# fcl, GDP-L-fucose synthase in Bacteroides thetaiotaomicron

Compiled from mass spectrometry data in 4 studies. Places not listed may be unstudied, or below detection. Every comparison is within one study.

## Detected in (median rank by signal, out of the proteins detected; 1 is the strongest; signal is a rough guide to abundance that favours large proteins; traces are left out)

• cultured cells (Bacteroides thetaiotaomicron with Agathobacter rectalis)	no. 770 of 2000 (1 study)
• cultured cells	no. 960 of 1900 (4 studies, 580 to 1500)

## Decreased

• whole cells of Bacteroides thetaiotaomicron VPI-5482 | rokA (glucokinase) deletion vs wild type | 1.5× (n=5)